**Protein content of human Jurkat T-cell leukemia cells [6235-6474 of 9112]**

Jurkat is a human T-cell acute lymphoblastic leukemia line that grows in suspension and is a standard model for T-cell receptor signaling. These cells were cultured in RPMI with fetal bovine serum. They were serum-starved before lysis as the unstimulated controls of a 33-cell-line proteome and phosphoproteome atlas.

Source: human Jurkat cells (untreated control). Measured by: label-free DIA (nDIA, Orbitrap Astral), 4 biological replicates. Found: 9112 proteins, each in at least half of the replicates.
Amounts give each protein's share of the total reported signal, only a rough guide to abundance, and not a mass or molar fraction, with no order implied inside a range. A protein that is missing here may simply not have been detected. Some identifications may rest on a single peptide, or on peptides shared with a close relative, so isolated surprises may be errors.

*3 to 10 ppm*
ABCB6
ABCC4
ABI3
ABL1
ADAMTSL4
ADAP1
ADARB1
AGA
AHDC1
AKAP10
ALS2
ANGEL2
ANKRD13D
ANKRD26
ANKRD40CL
APC
APEX2
APH1A
APLP2
ARHGEF39
ARID3A
ARL4C
ARMC5
ATR
BAP1
BORCS7
C5orf24
CABLES2
CAPN5
CCDC71
CCDC91
CDC42SE2
CDK2AP1
CEBPB
CENATAC
CENPI
CENPN
CEP350
CEP78
CLK4
CLN3
CRADD
CSNK1A1L
CSTA
CTIF
CYHR1
CYLD
DCAF4
DENND4B
DGKZ
DMGDH
DNAJC14
DOT1L
DPH3
DPY19L3
DTWD1
DYNC1I1
DYNLT2B
ECE1
EDEM1
EME1
ENGASE
EPAS1
ERG
ESCO2
ESPL1
EXTL3
FAIM
FAM193A
FAM83D
FANCA
FBXL15
FBXO32
FBXO46
FCGRT
FDX2
FEM1B
FLCN
GABPB2
GDPD1
GLYR1
GNB4
GNGT2
GPAM
GPBP1L1
GPR180
GPRIN1
GRAMD1A
GZF1
HIPK3
HOXB4
HOXC8
IFT122
ILRUN
ING2
ING4
IQSEC1
ITFG2
JADE2
JADE3
JAK2
JMJD4
KCTD9
KIF7
LAX1
LCMT2
LEF1
LONRF2
LPGAT1
LRCH3
MAD2L1BP
MAF1
MAN2B2
MAPKBP1
MARF1
MBIP
MED21
MINK1
MRC2
MTCL1
MTF2
MTG2
MTMR3
MYBL2
NAA38
NAAA
NBR1
NDUFA4L2
NEIL2
NFKBIA
NFKBIE
NFXL1
NHSL2
NTHL1
NUFIP1
NUMBL
PACC1
PACS2
PAGR1
PANX1
PAX6
PCCA
PCMTD1
PEDS1
PGPEP1
PICK1
PIK3CB
PMM1
POTEM/POTEH/POTEG
PPP1R12C
PPP1R2
PRADC1
PROSER1
PSRC1
PUS10
PXDN
RAB37
RAD54L
RAD54L2
RAP1GAP2
RASSF1
RBCK1
RCC1L
REEP3
RELCH
REPIN1
RFWD3
RFX3
RFXANK
RIN3
RNF168
RP9
RPS4Y2
SAMD9L
SDHAF2
SELENON
SERF2
SH3RF1
SHQ1
SLC25A15
SLC25A36
SLC39A11
SLC39A3
SMIM11
SMIM15
SMIM8
SNAPC3
SNX14
SNX30
SPATA33
SPRYD3
SREBF1
SREBF2
SRF
SSH2
STARD4
STXBP4
STXBP5L
SV2A
SVIL
SYP
TCEANC2
TECPR1
TEFM
TGFB1
TICRR
TIFA
TMEM161A
TRAT1
TRIM13
TSC1
TSR2
TTC21B
TYK2
TYW3
TYW5
UBASH3A
UBE2B
UBN1
UBR3
UPF3A
USP25
USP37
VAMP4
VASH1
WASF1
WDR35
WHR1
YY2
ZBED4
ZBTB21
ZBTB43
ZC3H12C
ZCCHC4
ZDHHC6
ZFYVE26
ZMYND11
ZNF385A
ZNF521
ZNHIT3